Title: HSP90AA1 (Heat shock protein HSP 90-alpha isoform 2), Macaca mulatta

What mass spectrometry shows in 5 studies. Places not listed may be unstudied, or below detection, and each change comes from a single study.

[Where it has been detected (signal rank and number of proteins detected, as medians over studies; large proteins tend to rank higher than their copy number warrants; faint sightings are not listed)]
• entorhinal cortex	no. 44 of 1300 (1 study)
• primary visual cortex	no. 46 of 1200 (1 study)
• dorsolateral prefrontal cortex	no. 48 of 1100 (1 study)
• seminal plasma	no. 150 of 1600 (1 study)
• hippocampus	no. 840 of 5800 (1 study)
• pituitary gland	no. 1000 of 7200 (1 study)
• thymus	no. 1100 of 6800 (1 study)
• superior temporal gyrus	no. 1100 of 6000 (1 study)
• fallopian tube	no. 1100 of 6400 (1 study)
• duodenum	no. 1100 of 5900 (1 study)
• frontal pole	no. 1300 of 6000 (1 study)
• skin of back	no. 1200 of 5300 (1 study)
• adrenal gland	no. 1400 of 7100 (1 study)
• hypothalamus	no. 1400 of 6100 (1 study)
• spleen	no. 1500 of 6400 (1 study)
• ovary	no. 1300 of 4400 (1 study)
• lung	no. 1700 of 6200 (1 study)
• skeletal muscle	no. 1000 of 2000 (1 study)
• thyroid gland	no. 1700 of 5000 (1 study)
• uterus	no. 1600 of 4800 (1 study)
• supramarginal gyrus	no. 2000 of 6200 (1 study)
• carotid artery	no. 1900 of 4500 (1 study)
• ileocecum	no. 2100 of 5300 (1 study)
• kidney	no. 2300 of 5900 (1 study)
• liver	no. 2100 of 4900 (1 study)
• pancreas	no. 2300 of 5300 (1 study)
• stomach	no. 2600 of 6600 (1 study)
• femoral vein	no. 1900 of 3300 (1 study)
• heart	no. 2000 of 3300 (1 study)
• femoral artery	no. 2100 of 3500 (1 study)
• cecum	no. 3000 of 6500 (1 study)

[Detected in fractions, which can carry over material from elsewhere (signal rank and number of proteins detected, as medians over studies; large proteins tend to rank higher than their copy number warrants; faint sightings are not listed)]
• lens nucleus, water-insoluble fraction	no. 30 of 270 (1 study)
• lens nucleus, water-soluble fraction	no. 40 of 180 (1 study)
• amniotic fluid, depleted of abundant proteins	no. 310 of 1300 (1 study)

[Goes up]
• gestation day 110 vs day 85 [albumin-depleted amniotic fluid from pregnant rhesus macaques]: 2-fold (n=7)

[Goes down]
• gestation day 135 vs day 110 [albumin-depleted amniotic fluid from pregnant rhesus macaques]: 1.9-fold (n=7)